## Escherichia coli Phosphatidylglycerol--prolipoprotein diacylglyceryl transferase (lgt) [P60955]

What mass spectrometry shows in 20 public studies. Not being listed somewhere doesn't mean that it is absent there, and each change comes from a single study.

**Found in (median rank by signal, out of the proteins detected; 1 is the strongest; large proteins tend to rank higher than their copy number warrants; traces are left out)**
- cultured cells [#1200 of 2000 (16 studies, middle half 990 to 1300)]
- cultured cells (Escherichia coli with Escherichia virus T7) [#1900 of 2700 (1 study)]

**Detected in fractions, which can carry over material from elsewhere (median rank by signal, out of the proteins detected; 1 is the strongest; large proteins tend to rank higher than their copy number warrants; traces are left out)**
- cultured cells, protein aggregates [#510 of 2400 (1 study)]

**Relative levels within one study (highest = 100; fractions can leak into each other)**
- fractions of cultured cells: membrane vesicles, gradient fraction 4 100, membrane vesicles, gradient fraction 3 90, membrane vesicles, gradient fraction 5 78, membrane vesicles, gradient fraction 6 64, down to membrane vesicles 33

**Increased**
- Escherichia coli cells grown in M9 minimal medium | glucose plus casamino acids vs glucose only, strain LY177 | 1.6x (n=3)

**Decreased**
- Escherichia coli BW25113 cultures carrying the pMW118 vector | CP4-57 prophage deletion vs wild type, both with pMW118 vector | 1.8x (n=3)